== TUBA4B Tubulin alpha chain in Gallus gallus ==

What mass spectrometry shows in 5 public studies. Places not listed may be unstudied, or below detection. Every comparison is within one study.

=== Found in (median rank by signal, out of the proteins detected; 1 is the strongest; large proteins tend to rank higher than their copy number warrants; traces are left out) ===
- chondrogenic micromass culture [#16 of 5900 (1 study)]
- DT40 cells [#19 of 6100 (1 study)]
- midbrain [#190 of 5800 (1 study)]
- bursa of Fabricius (Gallus gallus with Reticuloendotheliosis virus) [#3000 of 5600 (1 study)]

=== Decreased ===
- day 15 vs day 1 of chondrogenic culture [chondrogenic micromass cultures from chicken embryonic limb bud chondroprogenitor cells]: 1.9x (n=3)
- day 6 vs day 1 of chondrogenic culture [chondrogenic micromass cultures from chicken embryonic limb bud chondroprogenitor cells]: 1.8x (n=3)

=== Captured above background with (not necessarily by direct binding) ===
- anti-GFP pull-down of PCM1-GFP vs IgG control pull-down, in STIL knockout cells [pull-downs of centriolar satellites from sucrose gradient fractions of chicken STIL knockout DT40 cells expressing PCM1-GFP]: 3.2x (n=4)

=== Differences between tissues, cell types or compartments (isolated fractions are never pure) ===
- migrasomes (collagen) vs cell body [Gallus gallus embryo cells]: 3x lower (n=3)
- migrasomes (trypsin) vs cell body [Gallus gallus embryo cells]: 3x lower (n=2)